Glycine max EF1BGAMMA3 EF1Bgamma class glutathione S-transferase

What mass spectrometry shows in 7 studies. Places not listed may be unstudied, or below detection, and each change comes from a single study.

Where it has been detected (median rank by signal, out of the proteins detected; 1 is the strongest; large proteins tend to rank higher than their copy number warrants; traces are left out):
  radicle	#84 of 3100 (1 study)
  alternative protein food	#180 of 4300 (1 study)
  seed	#170 of 3500 (1 study)
  tofu	#120 of 1300 (1 study)
  miso (microbial community with Glycine max)	#120 of 1200 (1 study)
  tempeh (microbial community with Glycine max)	#220 of 1100 (1 study)
  root	#820 of 5500 (1 study)
  leaf	#760 of 4500 (2 studies, 310 to 1200)